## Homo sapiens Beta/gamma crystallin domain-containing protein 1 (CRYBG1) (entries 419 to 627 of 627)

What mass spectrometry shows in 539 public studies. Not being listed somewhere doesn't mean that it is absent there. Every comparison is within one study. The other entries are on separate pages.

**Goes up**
* 1000 nM PTN vs untreated, in human iPSC-derived microglia-like cells: 1.6-fold (n=4)
* day 13 of differentiation vs day 0 iPSCs, in human Ff-I01 iPSCs differentiated into hepatocyte-like cells in 2D culture: 3.3-fold (n=3)
* erdafitinib-resistant vs parental, in human JMSU1 bladder cancer cells: 1.5-fold (n=3)
* chronic BRAF-inhibitor resistant vs parental, both DMSO-treated, in human K029A melanoma cells: 11-fold (n=3)
* squamous cell carcinoma vs adenocarcinoma, in early-stage non-small cell lung cancer tumours: 1.3-fold (n=32)
* stimulation (anti-CD3/CD28, IL-12, IL-18, 18 h) vs IL-2 only, in IL-2 expanded human MAIT cells isolated from blood and cultured: 1.9-fold (n=4)
* doxycycline-induced expanded PABPN1 (Ala16) vs vehicle, in soluble nuclear fraction of human MB135 myoblasts with inducible PABPN1 Ala16: 2-fold (n=3)
* long-term estrogen-deprived (LTED) vs parental, both serum-starved and unstimulated, in human MCF7 breast cancer cells: 2.4-fold (n=3)
* long-term estrogen-deprived (LTED) cells in their own estrogen-free medium vs parental cells in normal medium, in human MCF7 breast cancer cells: 3.7-fold (n=3)
* long-term estrogen deprivation vs parental regular medium, in human MCF7 breast cancer cells: 3.4-fold (n=3)
* NEDD4 siRNA knockdown vs control siRNA, in human MDA-MB-231 breast cancer cells: 1.4-fold (n=3)
* radioresistant vs parental (radiosensitive), in human MDA-MB-231 triple-negative breast cancer cells: 3.7-fold (n=3)
* M1 polarization (LPS + IFN-gamma) vs M2 polarization (IL-4 + IL-13), in in vitro polarized macrophages derived from blood monocytes of healthy donors: 2.5-fold (n=3)
* DNMT3L knockout vs wild type, in chromatin-enriched fraction of human H9 naive pluripotent stem cells: 1.8-fold (n=3)
* IFN-γ (24 h) vs no IFN-γ, both with PTP4A1 siRNA, in human NCI-H1944 lung adenocarcinoma cells: 1.3-fold (n=3)
* IFN-γ (48 h) vs no IFN-γ, both with PTP4A1 siRNA, in human NCI-H1944 lung adenocarcinoma cells: 1.4-fold (n=3)
* long-term zinc treatment vs untreated, in human PC-3 prostate cancer cells: 12-fold (n=3)
* hypoxia (1% O2, 24 h) vs normoxia (20% O2, 24 h), in primary proximal tubular epithelial cells cultured from human kidney: 1.4-fold (n=3)
* 10 µM TBBPA vs DMSO (8 days), in in vitro differentiated human SGBS adipocytes: 2.4-fold (n=4)
* 10 µM TCBPA vs DMSO (8 days), in in vitro differentiated human SGBS adipocytes: 2.8-fold (n=4)
* 10-fold excess cysteine vs complete medium (24 h), in human SKBR3 cells: 1.6-fold (n=3)
* 500 nM decitabine vs untreated, in human SKOV3-IP1 ovarian cancer cells: 3.9-fold (n=3)
* MZ1-resistant vs parental, in human SUM159 breast cancer cells: 1.5-fold (n=4)

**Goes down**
* 22Rv1 prostate cancer cells vs benign RWPE-1 cells, both in MEM, in human 22Rv1 prostate cancer cells vs human RWPE-1 benign prostate epithelial cells: 6.9-fold (n=3)
* BRAF inhibitor-resistant vs sensitive A375 cells, in human A375 melanoma cells: 2-fold (n=3)
* riboflavin-deficient vs 1 µM riboflavin medium, 144 h, in human A375 melanoma cells: 1.5-fold (n=5)
* BRAF-inhibitor-resistant A375R vs parental A375, both DMSO-treated, in BRAF-inhibitor-resistant human A375R melanoma cells selected with PLX4032 vs human A375 melanoma cells: 1.8-fold (n=4)
* BT-549 triple-negative breast cancer cells vs non-tumorigenic MCF-10A cells, in human BT-549 breast cancer cells vs human MCF-10A breast epithelial cells: 28-fold (n=9)
* cortical organoids (IDMA medium) vs undifferentiated iPSCs, in 10-week cortical organoids differentiated from human induced pluripotent stem cells vs human induced pluripotent stem cells (UCLiOO017-A-1 line): quantified only in iPSC (n=3)
* p62 knockdown vs control shRNA, in cultured human cancer cells carrying mutant p53 R273H: 1.5-fold (n=2)
* p53 and p62 double knockdown vs control shRNA, in cultured human cancer cells carrying mutant p53 R273H: 1.5-fold (n=2)
* embryoid bodies vs iPSCs, in embryoid bodies differentiated from human hi12 iPSCs vs human hi12 induced pluripotent stem cells: 3.6-fold (n=3)
* embryoid body differentiation vs undifferentiated stem cells, in embryoid bodies differentiated from human H9 embryonic stem cells vs human H9 embryonic stem cells: 1.9-fold (n=3)
* active eosinophilic esophagitis vs controls without active disease, in esophageal biopsies from people: 1.7-fold (n=15)
* Barrett's esophagus vs normal esophagus, in esophageal biopsies from humans: 6.1-fold (n=5)
* eosinophilic esophagitis vs healthy control, in esophageal epithelial biopsies from adults: 2.1-fold (n=10)
* gefitinib-resistant HCC827/GR vs parental HCC827, in human HCC827 lung adenocarcinoma cells: 12-fold (n=3)
* venetoclax-azacitidine resistant subline vs parental, in human HL-60 acute myeloid leukemia cells: 1.9-fold (n=4)
* 25 µM mitragynine (24 h) vs DMSO vehicle, in human HT-29 colorectal adenocarcinoma cells: quantified only in vehicle control (n=5)
* 1 mM FAC vs untreated, in human Huh7 hepatoma cells: 1.9-fold (n=4)
* 10 mM FAC vs untreated, in human Huh7 hepatoma cells: 2-fold (n=4)
* 1 mM FAC with copper vs untreated, in human Huh7 hepatoma cells: 1.9-fold (n=4)
* 10 mM FAC with copper vs untreated, in human Huh7 hepatoma cells: 1.9-fold (n=4)
* Ngn2-induced neurons (18 days) vs hiPSCs, in human hiPSC-derived Ngn2-induced neurons vs human hiPSCs: quantified only in hiPSC (n=2)
* day 2 vs day 0 of neuronal differentiation, in H9 human embryonic stem cells differentiating into induced neurons by NGN2 induction: 2-fold (n=2)
* day 4 vs day 0 of neuronal differentiation, in H9 human embryonic stem cells differentiating into induced neurons by NGN2 induction: 3.7-fold (n=2)
* day 6 vs day 0 of neuronal differentiation, in H9 human embryonic stem cells differentiating into induced neurons by NGN2 induction: 4.8-fold (n=2)
* day 8 vs day 0 of neuronal differentiation, in H9 human embryonic stem cells differentiating into induced neurons by NGN2 induction: 4-fold (n=2); this study has 2 more such comparisons
* iPSC 201B7 vs parental dermal fibroblasts, in human induced pluripotent stem cells 201B7 vs human dermal fibroblasts HDF1388 in culture: 3.6-fold (n=3)
* ML792 (400 nM, 48 h) vs DMSO vehicle, in human ChiPS4 induced pluripotent stem cells: 1.8-fold (n=4)
* day 3 of neuronal differentiation vs undifferentiated iPSCs, in human KOLF2.1J iPSCs differentiated into neurons in culture: 2.2-fold (n=5)
* day 10 of neuronal differentiation vs undifferentiated iPSCs, in human KOLF2.1J iPSCs differentiated into neurons in culture: 4.1-fold (n=5)
* day 1 vs day 0 of doxycycline-induced NGN3 differentiation, in human NGN3-inducible iPSC-derived neurons (NGN3m line) differentiated in culture: quantified only in Day 0 (n=3)
* day 3 vs day 0 of doxycycline-induced NGN3 differentiation, in human NGN3-inducible iPSC-derived neurons (NGN3m line) differentiated in culture: quantified only in Day 0 (n=3)
* day 5 vs day 0 of doxycycline-induced NGN3 differentiation, in human NGN3-inducible iPSC-derived neurons (NGN3m line) differentiated in culture: quantified only in Day 0 (n=3)
* day 4 of differentiation vs day 0 iPSCs, in human Ff-I01 iPSCs differentiated into hepatocyte-like cells in 2D culture: 2.8-fold (n=2)
* day 7 of differentiation vs day 0 iPSCs, in human Ff-I01 iPSCs differentiated into hepatocyte-like cells in 2D culture: 2.7-fold (n=3)
* day 9 of differentiation vs day 0 iPSCs, in human Ff-I01 iPSCs differentiated into hepatocyte-like cells in 2D culture: 2.7-fold (n=3)
* 50 µM forskolin (24 h) vs ethanol solvent control, in human KGN granulosa tumor cells: 1.7-fold (n=3)
* differentiation day 1 (24 h) vs proliferating myoblasts (day -1), in immortalized human KM155C25 skeletal muscle satellite cells: 1.5-fold (n=3)
* differentiation day 2 (48 h) vs proliferating myoblasts (day -1), in immortalized human KM155C25 skeletal muscle satellite cells: 2.3-fold (n=3)
* differentiation day 3 (72 h) vs proliferating myoblasts (day -1), in immortalized human KM155C25 skeletal muscle satellite cells: 2.8-fold (n=3)
* differentiation day 4 (96 h) vs proliferating myoblasts (day -1), in immortalized human KM155C25 skeletal muscle satellite cells: 3.3-fold (n=3)
* MALAT1 knockdown vs negative control, in human LM3 hepatocellular carcinoma cells: quantified only in control (n=3)
* LNCaP prostate cancer cells vs benign RWPE-1 cells, both in MEM, in human LNCaP prostate cancer cells vs human RWPE-1 benign prostate epithelial cells: 5.7-fold (n=3)
* large cell neuroendocrine carcinoma vs adenocarcinoma, in early-stage non-small cell lung cancer tumours: 1.3-fold (n=10)
* TGF-β1 vs untreated, in human LX-2 hepatic stellate cell line lysates: 1.9-fold (n=6)
* TGF-β1 (10 days) vs untreated, in human MCF10A cells: 1.9-fold (n=2)
* palbociclib (7 days) vs DMSO, in serum-containing medium, in human MDA-MB-231 breast cancer cells: 1.8-fold (n=2)
* palbociclib (7 days) vs DMSO, serum-free medium for the last 24 h, in human MDA-MB-231 breast cancer cells: 1.9-fold (n=3)
* MDA-MB-231 triple-negative breast cancer cells vs non-tumorigenic MCF-10A cells, in human MDA-MB-231 breast cancer cells vs human MCF-10A breast epithelial cells: 7.2-fold (n=9)
* 100 nM crenolanib vs DMSO control, in human MOLM-14 acute myeloid leukemia cells: 1.4-fold (n=3)
* M2a (M-CSF, then IL-4 and IL-13) vs M1 (GM-CSF, then LPS and IFN-γ), in primary human monocyte-derived macrophages differentiated in vitro from blood CD14+ monocytes: 32-fold (n=4)
* M2c (M-CSF, then IL-10) vs M1 (GM-CSF, then LPS and IFN-γ), in primary human monocyte-derived macrophages differentiated in vitro from blood CD14+ monocytes: 21-fold (n=4)
* DOT1L inhibitor plus EZH2 inhibitor vs DMSO, in human OCI-Ly18 diffuse large B cell lymphoma cells: 1.6-fold (n=4)
* PC3 prostate cancer cells vs benign RWPE-1 cells, both in MEM, in human PC3 prostate cancer cells vs human RWPE-1 benign prostate epithelial cells: 3-fold (n=3)
* JNJ-64619178 plus indisulam (96 h) vs DMSO, in human PSN1 pancreatic cancer cells: 1.5-fold (n=8)
* STAU1 knockdown vs control, in human RD embryonal rhabdomyosarcoma cells: quantified only in Control (n=3)
* day 3 vs day 0 of neuronal induction, 2D culture, in human ReNcell neural stem cells differentiated into neurons: 1.6-fold (n=2)
* day 8 vs day 0 of neuronal induction, 2D culture, in human ReNcell neural stem cells differentiated into neurons: 2.7-fold (n=2)
* day 18 vs day 0 of neuronal induction, 2D culture, in human ReNcell neural stem cells differentiated into neurons: 4.8-fold (n=2)
* day 3 vs day 0 of neuronal induction, 3D culture, in human ReNcell neural stem cells differentiated into neurons: 1.9-fold (n=2); this study has 2 more such comparisons
* 12 h after enzymatic dissociation vs undissociated monolayer, in human induced pluripotent stem cell-derived retinal pigment epithelium monolayers: 1.4-fold (n=3)
* 48 h after enzymatic dissociation vs undissociated monolayer, in human induced pluripotent stem cell-derived retinal pigment epithelium monolayers: 1.9-fold (n=3)
* differentiation for 10 days vs undifferentiated, wild type, in human SH-SY5Y neuroblastoma cells: 22-fold (n=3)
* CDS2 knockout vs control sgRNA, in human SK-MEL-2 melanoma cells: 1.6-fold (n=4)
* SW620 vs SW480 cells, in human SW620 colorectal adenocarcinoma cells vs human SW480 colorectal adenocarcinoma cells: 2-fold (n=3)
* PMA-differentiated M0 macrophages vs undifferentiated THP-1 monocytes, in PMA-differentiated human THP-1 macrophages vs human THP-1 cells: 1.8-fold (n=3)
* 2% DMSO vs N2B27 medium without DMSO, in human naive pluripotent stem cells differentiated in 2D culture toward trophectoderm: 1.7-fold
* BAP1 overexpression vs control, in trophoblast organoids derived from human trophoblast stem cells: 1.6-fold (n=3)
* temozolomide for 3 days vs untreated, in human U251 glioblastoma cells under continuous temozolomide treatment: 1.7-fold (n=5)
* temozolomide for 6 days vs untreated, in human U251 glioblastoma cells under continuous temozolomide treatment: 2.2-fold (n=5)
* temozolomide for 10 days vs untreated, in human U251 glioblastoma cells under continuous temozolomide treatment: 1.8-fold (n=5)
* temozolomide for 13 days vs untreated, in human U251 glioblastoma cells under continuous temozolomide treatment: 1.5-fold (n=5)
* DON vs untreated, in human U937 promonocytic cells: 1.4-fold (n=3)
* DON plus prostratin vs untreated, in human U937 promonocytic cells: 1.5-fold (n=3)
* laminar shear stress vs static, in human umbilical vein endothelial cells (HUVEC) cultured under flow or static conditions: 2-fold (n=4)
* oscillatory shear stress vs static, in human umbilical vein endothelial cells (HUVEC) cultured under flow or static conditions: 1.5-fold (n=4)
* 100 mM ethanol for 48 h vs untreated, in human VL-17A cells (HepG2 derivative overexpressing alcohol dehydrogenase and CYP2E1): 1.9-fold (n=5)
* aging vs control, in human WI-38 fibroblast cells: 2.8-fold

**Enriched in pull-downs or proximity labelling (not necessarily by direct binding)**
* CAR-BirA BioID vs control construct, in streptavidin pull-downs from human 16HBE bronchial epithelial cells: 8.6-fold (n=4)
* N-terminally tagged ULK1 proximity labeling vs HA-miniTURBO-GFP, in miniTURBO proximity-labeling pull-downs from human cells stably expressing HA-miniTURBO constructs: 3.9-fold (n=3)
* C-terminally tagged ULK1 proximity labeling vs HA-miniTURBO-GFP, in miniTURBO proximity-labeling pull-downs from human cells stably expressing HA-miniTURBO constructs: 5.2-fold (n=3)
* HA-miniTurboID-DPP9 S730A pull-down vs cells without bait, both with thapsigargin, in streptavidin pull-downs of biotinylated proteins from human HEK293 DPP9 knockout Flp-In T-REx cells: quantified only in mTB-DPP9 S730A bait (n=2)
* TurboID-RNF10 (24 h) pull-down vs TurboID-eGFP (6 h induction) pull-down, in streptavidin pull-downs of biotinylated proteins from human HEK293 Flp-In cells expressing TurboID-RNF10 vs streptavidin pull-downs of biotinylated proteins from human HEK293 Flp-In cells expressing TurboID-eGFP: 5.7-fold (n=3)
* APEX2-SEC12 vs APEX2 alone, in TECPR2 mutant cells, in human 293T cells expressing APEX2 alone or APEX2-tagged ER exit site components: quantified only in MUT SEC12 (n=4)
* APEX2-SEC13 vs APEX2 alone, in TECPR2 mutant cells, in human 293T cells expressing APEX2 alone or APEX2-tagged ER exit site components: quantified only in MUT SEC13 (n=4)
* APEX2-SEC16A vs APEX2 alone, in TECPR2 mutant cells, in human 293T cells expressing APEX2 alone or APEX2-tagged ER exit site components: quantified only in MUT SEC16A (n=4)
* APEX2-SEC23A vs APEX2 alone, in TECPR2 mutant cells, in human 293T cells expressing APEX2 alone or APEX2-tagged ER exit site components: quantified only in MUT SEC23A (n=4); this study has 3 more such comparisons
* UltraID-MALT1 wild type vs UltraID-P2A-MALT1 control, in streptavidin pull-downs of biotin-labelled proteins from MALT1-knockout Jurkat cells reconstituted with UltraID constructs: quantified only in UltraID-MALT1 wt (n=3)
* FLAG-GFP PPP2R1A pull-down vs FLAG-GFP alone, in FLAG-GFP tandem affinity purifications from human MCF10A cells: quantified only in MCF10A PPP2R1A (n=3)
* FLAG-GFP PPP2R1A pull-down vs FLAG-GFP alone, in FLAG-GFP tandem affinity purifications from human MDA-MB-231 cells: quantified only in MDA PPP2R1A (n=3)
* IFNAR2-TurboID vs Lyn11-GFP-TurboID, no IFN-α2, in streptavidin pull-downs of biotinylated proteins from human MRC-5/hTERT lung fibroblasts expressing TurboID fusions: quantified only in IFNAR2 0 min (n=3)
* IFNAR2-TurboID vs Lyn11-GFP-TurboID, both with IFN-α2 for 20 min, in streptavidin pull-downs of biotinylated proteins from human MRC-5/hTERT lung fibroblasts expressing TurboID fusions: quantified only in IFNAR2 20 min (n=3)
* IFNAR2-TurboID vs Lyn11-GFP-TurboID, both with IFN-α2 for 60 min, in streptavidin pull-downs of biotinylated proteins from human MRC-5/hTERT lung fibroblasts expressing TurboID fusions: quantified only in IFNAR2 60 min (n=3)
* TYK2-TurboID vs TurboID-GFP-NES, no IFN-α2, in streptavidin pull-downs of biotinylated proteins from human MRC-5/hTERT lung fibroblasts expressing TurboID fusions: 2.2-fold (n=3); this study has 2 more such comparisons
* BirA-KINDLIN3 vs wild type, both with biotin, in streptavidin pull-downs from human NB4 promyelocytic leukemia cells differentiated with ATRA for 7 days: quantified only in BirA-KINDLIN3 + biotin (n=3)
* MX2-TurboID fusion vs TurboID released from MX2 (T2A control), no interferon, in streptavidin pull-downs of biotinylated proteins from human U87-MG cells expressing doxycycline-induced MX2 constructs with TurboID: 2.4-fold (n=4)
* MX2-TurboID fusion vs TurboID released from MX2 (T2A control), both infected with HSV-1, in streptavidin pull-downs of biotinylated proteins from human U87-MG cells expressing doxycycline-induced MX2 constructs with TurboID: 2.6-fold (n=4)

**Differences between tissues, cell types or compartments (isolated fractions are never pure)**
* cultured fibroblasts vs cultured keratinocytes, in Homo sapiens: 8.2-fold lower (n=5)
* exomeres vs extracellular vesicle pellet, 2D culture, in conditioned medium of human DiFi colorectal cancer cells: quantified only in EV pellet 2D (n=3)
* supermeres vs extracellular vesicle pellet, 2D culture, in conditioned medium of human DiFi colorectal cancer cells: quantified only in EV pellet 2D (n=3)
* FOXJ1-positive vs FOXJ1-negative epithelium, in laser-microdissected epithelial cells from human fallopian tube lesions and high-grade serous carcinoma: 1.8-fold lower (n=25)
* fibroblastic foci vs IPF alveoli, in laser-capture microdissected formalin-fixed lung tissue from humans: 4-fold lower (n=12)
* nuclear vs cytoplasmic fraction, mock-infected, in Homo sapiens foreskin fibroblasts: 1.7-fold lower (n=3)
* HCT116 vs HCT15 cells, both with BSA vehicle, in Homo sapiens: 1.6-fold lower (n=6)
* HepG2 cells vs PH5CH hepatocytes, in Homo sapiens: 4.7-fold higher (n=3)
* HLE cells vs PH5CH hepatocytes, in Homo sapiens: 14-fold higher (n=3)
* HT-29 cells vs iPSCs, in Homo sapiens: 4.2-fold higher (n=3)
* 100,000 g pellet vs 10,000 g pellet, in extracellular vesicles from conditioned medium of human Jurkat cells: 2.8-fold lower (n=3)
* MCF-7 vs HEK293 cells, in Homo sapiens: 15-fold higher (n=3)
* PC3 vs 22RV1 cells, both vehicle controls in full medium, in Homo sapiens: 2-fold lower (n=2)
* RKO cells vs iPSCs, in Homo sapiens: 6-fold lower (n=3)
* SCC-25 cells vs HSC-6 cells, in Homo sapiens: 2.8-fold higher (n=3)

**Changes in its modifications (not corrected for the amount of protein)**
* S1133 phosphorylation (Q9Y4K1): 30 min anti-IgM stimulation vs unstimulated, both with DMSO solvent, in human BL-2 Burkitt lymphoma cells: 1.8-fold higher (n=2)
* S1133 phosphorylation (Q9Y4K1): 10% serum (10 min) vs untreated, in human BT-474 cells: 4.5-fold higher (n=4)
* S1133 phosphorylation (Q9Y4K1): 10% serum (10 min) vs untreated, in human cardiac myocytes (HCM) in culture: 5.2-fold higher (n=4)
* S1133 phosphorylation (Q9Y4K1): 10% serum (10 min) vs untreated, in human DLD-1 cells: 7.1-fold higher (n=4)
* S1133 phosphorylation (Q9Y4K1): 10% serum (10 min) vs untreated, in human HaCaT cells: 9-fold higher (n=4)
* S1133 phosphorylation (Q9Y4K1): 10% serum (10 min) vs untreated, in human HepG2 cells: 11-fold higher (n=4)
* S1133 phosphorylation (Q9Y4K1): 10% serum (10 min) vs untreated, in human ML-1 cells: 10-fold higher (n=4)
* S1133 phosphorylation (Q9Y4K1): 10 µM ALGERNON (72 h) vs untreated, in human U251 glioblastoma cells: 1.8-fold higher (n=4)
* S1167 phosphorylation (Q9Y4K1): 10% serum (10 min) vs untreated, in human cardiac myocytes (HCM) in culture: 3-fold lower (n=4)
* S1248 phosphorylation (Q9Y4K1): 10% serum (10 min) vs untreated, in human HaCaT cells: 19-fold higher (n=4)
* S1326 phosphorylation (Q9Y4K1): 30 min anti-IgM stimulation vs unstimulated, both with DMSO solvent, in human BL-2 Burkitt lymphoma cells: 2.2-fold higher (n=2)
* S1326 phosphorylation (Q9Y4K1): 10% serum (10 min) vs untreated, in human BT-474 cells: 2.9-fold higher (n=4)
* S1326 phosphorylation (Q9Y4K1): MRTX1257 (24 h) vs DMSO, in human NCI-H358 lung cancer cells: 2.2-fold lower (n=4)
* S140 phosphorylation (Q9Y4K1): 1 day vs 0 min of differentiation, in human pluripotent stem cells differentiating into cerebral organoids: 1.6-fold lower (n=4)
* S140 phosphorylation (Q9Y4K1): 4 days vs 0 min of differentiation, in human pluripotent stem cells differentiating into cerebral organoids: 2.4-fold lower (n=4)
* S140 phosphorylation (Q9Y4K1): 8 days vs 0 min of differentiation, in human pluripotent stem cells differentiating into cerebral organoids: 2.4-fold lower (n=4)
* S157 phosphorylation (Q9Y4K1): 1 day vs 0 min of differentiation, in human pluripotent stem cells differentiating into cerebral organoids: 1.7-fold lower (n=4)
* S157 phosphorylation (Q9Y4K1): 4 days vs 0 min of differentiation, in human pluripotent stem cells differentiating into cerebral organoids: 2.7-fold lower (n=4)
* S157 phosphorylation (Q9Y4K1): 8 days vs 0 min of differentiation, in human pluripotent stem cells differentiating into cerebral organoids: 3.2-fold lower (n=4)
* S185 phosphorylation (Q9Y4K1): 4 days vs 0 min of differentiation, in human pluripotent stem cells differentiating into cerebral organoids: 1.8-fold lower (n=4)
* S185 phosphorylation (Q9Y4K1): 8 days vs 0 min of differentiation, in human pluripotent stem cells differentiating into cerebral organoids: 1.7-fold lower (n=4)
* S257 phosphorylation (Q9Y4K1): 1 day vs 0 min of differentiation, in human pluripotent stem cells differentiating into cerebral organoids: 1.4-fold lower (n=4)
* S257 phosphorylation (Q9Y4K1): 4 days vs 0 min of differentiation, in human pluripotent stem cells differentiating into cerebral organoids: 2-fold lower (n=4)
* S257 phosphorylation (Q9Y4K1): 8 days vs 0 min of differentiation, in human pluripotent stem cells differentiating into cerebral organoids: 2.7-fold lower (n=4)
* S258 phosphorylation (Q9Y4K1): 4 days vs 0 min of differentiation, in human pluripotent stem cells differentiating into cerebral organoids: 2.7-fold lower (n=4)
* S258 phosphorylation (Q9Y4K1): 8 days vs 0 min of differentiation, in human pluripotent stem cells differentiating into cerebral organoids: 2.9-fold lower (n=4)
* S424 phosphorylation (Q9Y4K1): 10% serum (10 min) vs untreated, in human BT-474 cells: 5.2-fold higher (n=4)
* S424 phosphorylation (Q9Y4K1): 10% serum (10 min) vs untreated, in human DLD-1 cells: 2.5-fold higher (n=4)
* S424 phosphorylation (Q9Y4K1): 10% serum (10 min) vs untreated, in human HaCaT cells: 6.1-fold higher (n=4)
* S427 phosphorylation (Q9Y4K1): 30 min anti-IgM stimulation vs unstimulated, both with DMSO solvent, in human BL-2 Burkitt lymphoma cells: 4.4-fold higher (n=2)
* S427 phosphorylation (Q9Y4K1): 10% serum (10 min) vs untreated, in human BT-474 cells: 4.8-fold higher (n=4)
* S427 phosphorylation (Q9Y4K1): 10% serum (10 min) vs untreated, in human DLD-1 cells: 2.5-fold higher (n=4)
* S427 phosphorylation (Q9Y4K1): 10% serum (10 min) vs untreated, in human HaCaT cells: 5.2-fold higher (n=4)
* S430 phosphorylation (Q9Y4K1): 10% serum (10 min) vs untreated, in human HaCaT cells: 160-fold lower (n=4)
* S430 phosphorylation (Q9Y4K1): cisplatin for 24 h vs untreated, V5-CT45 cells, in human OVCAR5 ovarian cancer cells: 2.5-fold higher (n=4)
* S483 phosphorylation (Q9Y4K1): cisplatin for 24 h vs untreated, V5 control cells, in human OVCAR5 ovarian cancer cells: 2.9-fold higher (n=4)
* S483 phosphorylation (Q9Y4K1): vvDD-IL2 vaccinia virus infection vs mock, in human PANC-1 pancreatic carcinoma cells: 1.4-fold lower (n=4)
* S483 phosphorylation (Q9Y4K1): 1 day vs 0 min of differentiation, in human pluripotent stem cells differentiating into cerebral organoids: 1.5-fold lower (n=4)
* S483 phosphorylation (Q9Y4K1): 4 days vs 0 min of differentiation, in human pluripotent stem cells differentiating into cerebral organoids: 2.5-fold lower (n=4)
* S483 phosphorylation (Q9Y4K1): 8 days vs 0 min of differentiation, in human pluripotent stem cells differentiating into cerebral organoids: 2.3-fold lower (n=4)
* S483 phosphorylation (Q9Y4K1): 10 µM ALGERNON (72 h) vs untreated, in human U251 glioblastoma cells: 2.4-fold higher (n=4)
* S489 phosphorylation (Q9Y4K1): hypoxia and glucose deprivation vs normoxia and glucose-replete, in human 5637 bladder cancer cells: 2.8-fold lower (n=3)
* S489 phosphorylation (Q9Y4K1): vvDD-IL2 vaccinia virus infection vs mock, in human PANC-1 pancreatic carcinoma cells: 1.6-fold lower (n=4)
* S489 phosphorylation (Q9Y4K1): 10 µM ALGERNON (72 h) vs untreated, in human U251 glioblastoma cells: 2.2-fold higher (n=4)
* S510 phosphorylation (Q9Y4K1): 1 day vs 0 min of differentiation, in human pluripotent stem cells differentiating into cerebral organoids: 1.5-fold lower (n=4)
* S510 phosphorylation (Q9Y4K1): 4 days vs 0 min of differentiation, in human pluripotent stem cells differentiating into cerebral organoids: 2.1-fold lower (n=4)
* S510 phosphorylation (Q9Y4K1): 8 days vs 0 min of differentiation, in human pluripotent stem cells differentiating into cerebral organoids: 2-fold lower (n=4)
* S511 phosphorylation (Q9Y4K1): MRTX1257 (24 h) vs DMSO, in human NCI-H358 lung cancer cells: 1.5-fold lower (n=4)
* S511 phosphorylation (Q9Y4K1): 1 day vs 0 min of differentiation, in human pluripotent stem cells differentiating into cerebral organoids: 1.5-fold lower (n=4)
* S511 phosphorylation (Q9Y4K1): 4 days vs 0 min of differentiation, in human pluripotent stem cells differentiating into cerebral organoids: 2.4-fold lower (n=4)
* S511 phosphorylation (Q9Y4K1): 8 days vs 0 min of differentiation, in human pluripotent stem cells differentiating into cerebral organoids: 2.1-fold lower (n=4)
* S540 phosphorylation (Q9Y4K1): 1 day vs 0 min of differentiation, in human pluripotent stem cells differentiating into cerebral organoids: 1.5-fold lower (n=4)
* S540 phosphorylation (Q9Y4K1): 4 days vs 0 min of differentiation, in human pluripotent stem cells differentiating into cerebral organoids: 2.8-fold lower (n=4)
* S540 phosphorylation (Q9Y4K1): 8 days vs 0 min of differentiation, in human pluripotent stem cells differentiating into cerebral organoids: 3.2-fold lower (n=4)
* S549 phosphorylation (Q9Y4K1): 10% serum (10 min) vs untreated, in human cardiac myocytes (HCM) in culture: 3.6-fold lower (n=4)
* S692 phosphorylation (Q9Y4K1): vvDD-IL2 vaccinia virus infection vs mock, in human PANC-1 pancreatic carcinoma cells: 2.3-fold lower (n=4)
* S737 phosphorylation (Q9Y4K1): cisplatin for 24 h vs untreated, V5-CT45 cells, in human OVCAR5 ovarian cancer cells: 2.1-fold lower (n=4)
* S737 phosphorylation (Q9Y4K1): 10 µM ALGERNON (72 h) vs untreated, in human U251 glioblastoma cells: 2.1-fold higher (n=4)
* S818 phosphorylation (Q9Y4K1): vvDD-IL2 vaccinia virus infection vs mock, in human PANC-1 pancreatic carcinoma cells: 1.6-fold higher (n=4)
* S825 phosphorylation (Q9Y4K1): hypoxia and glucose deprivation vs normoxia and glucose-replete, in human 5637 bladder cancer cells: 2.3-fold higher (n=3)
* S825 phosphorylation (Q9Y4K1): vvDD-IL2 vaccinia virus infection vs mock, in human PANC-1 pancreatic carcinoma cells: 1.4-fold higher (n=4)
* S864 phosphorylation (Q9Y4K1): cisplatin for 24 h vs untreated, V5-CT45 cells, in human OVCAR5 ovarian cancer cells: 1.8-fold lower (n=4)
* S875 phosphorylation (Q9Y4K1): 10% serum (10 min) vs untreated, in human ML-1 cells: 6-fold lower (n=4)
* S892 phosphorylation (Q9Y4K1): 10% serum (10 min) vs untreated, in human BT-474 cells: 1.6-fold higher (n=4)
* S892 phosphorylation (Q9Y4K1): 10% serum (10 min) vs untreated, in human DLD-1 cells: 1.9-fold higher (n=4)
* S892 phosphorylation (Q9Y4K1): MRTX1257 (24 h) vs DMSO, in human NCI-H358 lung cancer cells: 1.8-fold lower (n=4)
* S892 phosphorylation (Q9Y4K1): MRTX1257 (72 h) vs DMSO, in human NCI-H358 lung cancer cells: 1.7-fold lower (n=4)
* S892 phosphorylation (Q9Y4K1): 10% serum (10 min) vs untreated, in human HaCaT cells: 1.5-fold higher (n=4)
* S892 phosphorylation (Q9Y4K1): lipid-tethered Siglec-9 glycopolypeptide vs vehicle, both with LPS for 5 min, in CMAS knockout THP-1 macrophages stimulated with LPS: 1.9-fold higher (n=3)
* S941 phosphorylation (Q9Y4K1): cisplatin for 24 h vs untreated, V5-CT45 cells, in human OVCAR5 ovarian cancer cells: 8.4-fold higher (n=4)
* S959 phosphorylation (Q9Y4K1): 10% serum (10 min) vs untreated, in human BT-474 cells: 3.7-fold lower (n=4)
* S959 phosphorylation (Q9Y4K1): 10% serum (10 min) vs untreated, in human DLD-1 cells: 1.7-fold lower (n=4)
* T428 phosphorylation (Q9Y4K1): 10% serum (10 min) vs untreated, in human HaCaT cells: 91-fold lower (n=4)
* T754 phosphorylation (Q9Y4K1): 10% serum (10 min) vs untreated, in human HaCaT cells: 2.6-fold higher (n=4)
* T933 phosphorylation (Q9Y4K1): 30 min anti-IgM stimulation vs unstimulated, both with DMSO solvent, in human BL-2 Burkitt lymphoma cells: 1.4-fold higher (n=2)